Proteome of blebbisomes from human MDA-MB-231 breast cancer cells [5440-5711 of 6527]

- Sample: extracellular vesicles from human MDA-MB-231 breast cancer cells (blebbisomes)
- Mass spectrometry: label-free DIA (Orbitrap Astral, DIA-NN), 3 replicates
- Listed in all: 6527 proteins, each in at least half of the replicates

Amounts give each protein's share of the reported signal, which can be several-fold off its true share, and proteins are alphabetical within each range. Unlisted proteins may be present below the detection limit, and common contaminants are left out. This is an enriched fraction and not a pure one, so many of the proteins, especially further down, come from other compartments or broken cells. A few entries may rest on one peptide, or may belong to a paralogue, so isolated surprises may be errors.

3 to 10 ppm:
Gene	Description
AHR	Aryl hydrocarbon receptor
ALKBH1	Nucleic acid dioxygenase ALKBH1
ANKRD13D	Ankyrin repeat domain-containing protein 13D
AP3M2	AP-3 complex subunit mu-2
APAF1	Apoptotic protease-activating factor 1
APBB1	Amyloid beta precursor protein binding family B member 1
ARAP3	Arf-GAP with Rho-GAP domain, ANK repeat and PH domain-containing protein 3
ARID4B	AT-rich interactive domain-containing protein 4B
ARV1	Protein ARV1
ASF1A	Histone chaperone ASF1A
ASPSCR1	Tether containing UBX domain for GLUT4
ATP9A	Probable phospholipid-transporting ATPase IIA
ATXN2	Ataxin-2
B4GALT3	Beta-1,4-galactosyltransferase 3
B4GALT6	Beta-1,4-galactosyltransferase 6
BAG1	BAG family molecular chaperone regulator 1
BAIAP2L1	BAR/IMD domain-containing adapter protein 2-like 1
BAZ1B	Tyrosine-protein kinase BAZ1B
BCLAF1	Bcl-2-associated transcription factor 1
BLOC1S4	Biogenesis of lysosome-related organelles complex 1 subunit 4
BLTP3B	Bridge-like lipid transfer protein family member 3B
C1orf198	Uncharacterized protein C1orf198
CAB39L	Calcium-binding protein 39-like
CAMLG	Guided entry of tail-anchored proteins factor CAMLG
CBX1	Chromobox protein homolog 1
CDC26	Anaphase-promoting complex subunit CDC26
CDX1	Homeobox protein CDX-1
CEACAM1	Cell adhesion molecule CEACAM1
CEP170	Centrosomal protein of 170 kDa
CHST15	Carbohydrate sulfotransferase 15
CHSY1	Chondroitin sulfate synthase 1
CNEP1R1	Nuclear envelope phosphatase-regulatory subunit 1
CNOT11	CCR4-NOT transcription complex subunit 11
COG8	Conserved oligomeric Golgi complex subunit 8
COIL	Coilin
COMMD6	COMM domain-containing protein 6
CPVL	Probable serine carboxypeptidase CPVL
CRACR2A	EF-hand calcium-binding domain-containing protein 4B
CRELD2	Protein disulfide isomerase CRELD2
CRISPLD2	Cysteine-rich secretory protein LCCL domain-containing 2
CSNK1D	Casein kinase I isoform delta
CST2	Cystatin-SA
CTNS	Cystinosin
CUEDC1	CUE domain-containing protein 1
CUX1	Protein CASP
DCAKD	Dephospho-CoA kinase domain-containing protein
DCBLD1	Discoidin, CUB and LCCL domain-containing protein 1
DCPS	m7GpppX diphosphatase
DDX24	ATP-dependent RNA helicase DDX24
DNAJB5	DnaJ homolog subfamily B member 5
DNTTIP2	Deoxynucleotidyltransferase terminal-interacting protein 2
DOCK11	Dedicator of cytokinesis protein 11
DPH1	2-(3-amino-3-carboxypropyl)histidine synthase subunit 1
DRAP1	Dr1-associated corepressor
DUS2	tRNA-dihydrouridine(20) synthase [NAD(P)+]-like
DYNC2I2	Cytoplasmic dynein 2 intermediate chain 2
EDC3	Enhancer of mRNA-decapping protein 3
EDRF1	Erythroid differentiation-related factor 1
EGLN1	Egl nine homolog 1
EHMT1	Histone-lysine N-methyltransferase EHMT1
ENTPD3	Ectonucleoside triphosphate diphosphohydrolase 3
ERCC3	General transcription and DNA repair factor IIH helicase/translocase subunit XPB
ESPL1	Separin
EXOSC1	Exosome complex component CSL4
FAM185A	Protein FAM185A
FAM50A	Protein FAM50A
FASTKD1	FAST kinase domain-containing protein 1, mitochondrial
FBLN1	Fibulin-1
FBXW9	F-box/WD repeat-containing protein 9
FDX1	Adrenodoxin, mitochondrial
FHL2	Four and a half LIM domains protein 2
FJX1	Four-jointed box protein 1
FKBP7	Peptidyl-prolyl cis-trans isomerase FKBP7
FN3KRP	Ketosamine-3-kinase
FNBP1L	Formin-binding protein 1-like
FRS2	Fibroblast growth factor receptor substrate 2
FYN	Tyrosine-protein kinase Fyn
GAB1	GRB2-associated-binding protein 1
GALK2	N-acetylgalactosamine kinase
GGA2	ADP-ribosylation factor-binding protein GGA2
GJA1	Gap junction alpha-1 protein
GOLGA5	Golgin subfamily A member 5
GOSR2	Golgi SNAP receptor complex member 2
GPC6	Glypican-6
GPSM2	G-protein-signaling modulator 2
GSKIP	GSK3B-interacting protein
GSTM2	Glutathione S-transferase Mu 2
GSTM4	Glutathione S-transferase Mu 4
GSTT2	Glutathione S-transferase theta-2
GTF3C5	General transcription factor 3C polypeptide 5
GUK1	Guanylate kinase
HAUS8	HAUS augmin-like complex subunit 8
HEATR3	HEAT repeat-containing protein 3
HEATR5B	HEAT repeat-containing protein 5B
HEXD	Hexosaminidase D
HLA-F	HLA class I histocompatibility antigen, alpha chain F
HMBS	Porphobilinogen deaminase
HNRNPH2	Heterogeneous nuclear ribonucleoprotein H2
HPS3	BLOC-2 complex member HPS3
HTATSF1	17S U2 SnRNP complex component HTATSF1
HYPK	Huntingtin-interacting protein K
IDUA	Alpha-L-iduronidase
IFRD1	Interferon-related developmental regulator 1
IFT27	Intraflagellar transport protein 27 homolog
IFT52	Intraflagellar transport protein 52 homolog
IL17RD	Interleukin-17 receptor D
INCENP	Inner centromere protein
INPP4B	Inositol polyphosphate 4-phosphatase type II
INTS1	Integrator complex subunit 1
INTS11	Integrator complex subunit 11
INTS3	Integrator complex subunit 3
IQSEC2	IQ motif and SEC7 domain-containing protein 2
ISYNA1	Inositol-3-phosphate synthase 1
JPT1	Jupiter microtubule associated homolog 1
KLC4	Kinesin light chain 4
KLHDC2	Kelch domain-containing protein 2
LAMA3	Laminin subunit alpha-3
LAT2	Linker for activation of T-cells family member 2
LCN2	Neutrophil gelatinase-associated lipocalin
LGMN	Legumain
LIMK1	LIM domain kinase 1
LIPT1	Lipoyl amidotransferase LIPT1, mitochondrial
LMTK2	Serine/threonine-protein kinase LMTK2
LPIN3	Phosphatidate phosphatase LPIN3
LRRC7	Leucine-rich repeat-containing protein 7
LSM14B	Protein LSM14 homolog B
LUM	Lumican
MAL2	Protein MAL2
MAN1A2	Mannosyl-oligosaccharide 1,2-alpha-mannosidase IB
MAN2B2	Epididymis-specific alpha-mannosidase
MAN2C1	Alpha-mannosidase 2C1
MARK1	Serine/threonine-protein kinase MARK1
MBOAT1	Membrane-bound glycerophospholipid O-acyltransferase 1
MED1	Mediator of RNA polymerase II transcription subunit 1
MED12	Mediator of RNA polymerase II transcription subunit 12
METAP1	Methionine aminopeptidase 1
METTL5	rRNA N(6)-adenosine-methyltransferase METTL5
MFSD9	Major facilitator superfamily domain-containing protein 9
Mgu	Uroporphyrinogen-III synthase
MIB1	E3 ubiquitin-protein ligase MIB1
MINK1	Misshapen-like kinase 1
MLST8	Target of rapamycin complex subunit LST8
MMS22L	Protein MMS22-like
MOCS2	Molybdopterin synthase catalytic subunit
MOXD1	DBH-like monooxygenase protein 1
MPG	DNA-3-methyladenine glycosylase
MROH2B	Maestro heat-like repeat-containing protein family member 2B
MSLN	Mesothelin
MTCL2	Microtubule cross-linking factor 2
MUC1	Mucin-1
N4BP1	NEDD4-binding protein 1
NACC1	Nucleus accumbens-associated protein 1
NAPB	Beta-soluble NSF attachment protein
NAT1	Arylamine N-acetyltransferase 1
NCOA5	Nuclear receptor coactivator 5
NFKBIB	NF-kappa-B inhibitor beta
NFXL1	NF-X1-type zinc finger protein NFXL1
NOG	Noggin
NR2F2	COUP transcription factor 2
NUBP2	Cytosolic Fe-S cluster assembly factor NUBP2
NUMBL	Numb-like protein
NUS1	Dehydrodolichyl diphosphate synthase complex subunit NUS1
PAF1	RNA polymerase II-associated factor 1 homolog
PAG1	Phosphoprotein associated with glycosphingolipid-enriched microdomains 1
PAH	Phenylalanine-4-hydroxylase
PCDHGC3	Protocadherin gamma-C3
PERP	p53 apoptosis effector related to PMP-22
PGAP2	Acyltransferase PGAP2
PIGB	GPI alpha-1,2-mannosyltransferase 3
PKMYT1	Membrane-associated tyrosine- and threonine-specific cdc2-inhibitory kinase
PLEKHA5	Pleckstrin homology domain-containing family A member 5
PMM1	Phosphomannomutase 1
PNN	Pinin
PNPLA2	Patatin-like phospholipase domain-containing protein 2
POLA2	DNA polymerase alpha subunit B
POLDIP3	Polymerase delta-interacting protein 3
POLR2E	DNA-directed RNA polymerases I, II, and III subunit RPABC1
POP7	Ribonuclease P protein subunit p20
PSEN2	Presenilin-2
PSMB10	Proteasome subunit beta type-10
PTMS	Parathymosin
RAB3IP	Rab-3A-interacting protein
RANBP3	Ran-binding protein 3
RBBP5	Retinoblastoma-binding protein 5
RBM15	RNA-binding protein 15
RGS10	Regulator of G-protein signaling 10
RHBDD2	Rhomboid domain-containing protein 2
RIOK1	Serine/threonine-protein kinase RIO1
RIOX2	Ribosomal oxygenase 2
RIPK4	Receptor-interacting serine/threonine-protein kinase 4
RIT1	GTP-binding protein Rit1
RMDN3	Regulator of microtubule dynamics protein 3
RND3	Rho-related GTP-binding protein RhoE
RNFT1	E3 ubiquitin-protein ligase RNFT1
RPP25L	Ribonuclease P protein subunit p25-like protein
RRN3	RNA polymerase I-specific transcription initiation factor RRN3
RRS1	Ribosome biogenesis regulatory protein homolog
S1PR2	Sphingosine 1-phosphate receptor 2
SAE1	SUMO-activating enzyme subunit 1
SCAMP5	Secretory carrier-associated membrane protein 5
SELENBP1	Methanethiol oxidase
SF3B5	Splicing factor 3B subunit 5
SH2B1	SH2B adapter protein 1
SH3PXD2B	SH3 and PX domain-containing protein 2B
SIAE	Sialate O-acetylesterase
SIPA1L1	Signal-induced proliferation-associated 1-like protein 1
SLC12A6	Solute carrier family 12 member 6
SLC22A23	Solute carrier family 22 member 23
SLC22A4	Solute carrier family 22 member 4
SLCO3A1	Solute carrier organic anion transporter family member 3A1
SMAP2	Stromal membrane-associated protein 2
SMARCAD1	SWI/SNF-related matrix-associated actin-dependent regulator of chromatin subfamily A containing DEAD/H box 1
SMCR8	Guanine nucleotide exchange protein SMCR8
SNW1	SNW domain-containing protein 1
SNX14	Sorting nexin-14
SPAG7	Sperm-associated antigen 7
SQLE	Squalene monooxygenase
SSU72	RNA polymerase II subunit A C-terminal domain phosphatase SSU72
STAG2	Cohesin subunit SA-2
STARD13	StAR-related lipid transfer protein 13
STK3	Serine/threonine-protein kinase 3
SYNJ1	Synaptojanin-1
TANGO6	Transport and Golgi organization protein 6 homolog
TBC1D1	TBC1 domain family member 1
TCAIM	T-cell activation inhibitor, mitochondrial
TCOF1	Treacle protein
TCP11L1	T-complex protein 11-like protein 1
TCTN3	Tectonic-3
TENM3	Teneurin-3
TEP1	Telomerase protein component 1
TEX10	Testis-expressed protein 10
THYN1	Thymocyte nuclear protein 1
TIGAR	Fructose-2,6-bisphosphatase TIGAR
TMEM132A	Transmembrane protein 132A
TMEM41A	Transmembrane protein 41A
TMF1	TATA element modulatory factor
TNFSF10	Tumor necrosis factor ligand superfamily member 10
TNK2	Activated CDC42 kinase 1
TP53RK	EKC/KEOPS complex subunit TP53RK
TPCN2	Two pore channel protein 2
TRIM27	Zinc finger protein RFP
TRMT2B	tRNA (uracil-5-)-methyltransferase homolog B
TRMT6	tRNA (adenine(58)-N(1))-methyltransferase non-catalytic subunit TRM6
TSEN2	tRNA-splicing endonuclease subunit Sen2
TSPAN8	Tetraspanin-8
TTC21B	Tetratricopeptide repeat protein 21B
TTC7A	Tetratricopeptide repeat protein 7A
TTC9C	Tetratricopeptide repeat protein 9C
TTF2	Transcription termination factor 2
TUBGCP6	Gamma-tubulin complex component 6
UBAP1	Ubiquitin-associated protein 1
UBAP2L	Ubiquitin-associated protein 2-like
UBFD1	Ubiquitin domain-containing protein UBFD1
UNC13B	Protein unc-13 homolog B
URB2	Unhealthy ribosome biogenesis protein 2 homolog
URI1	Unconventional prefoldin RPB5 interactor 1
USP28	Ubiquitin carboxyl-terminal hydrolase 28
USP46	Ubiquitin carboxyl-terminal hydrolase 46
USP48	Ubiquitin carboxyl-terminal hydrolase 48
USP6NL	USP6 N-terminal-like protein
VPS39	Vam6/Vps39-like protein
WDR13	WD repeat-containing protein 13
WDR19	WD repeat-containing protein 19
WDR75	WD repeat-containing protein 75
WDR82	WD repeat-containing protein 82
WIPF2	WAS/WASL-interacting protein family member 2
WRAP73	WD repeat-containing protein WRAP73
WRNIP1	ATPase WRNIP1
XRCC1	DNA repair protein XRCC1
XYLT2	Xylosyltransferase 2
ZDHHC8	Palmitoyltransferase ZDHHC8
ZNF598	E3 ubiquitin-protein ligase ZNF598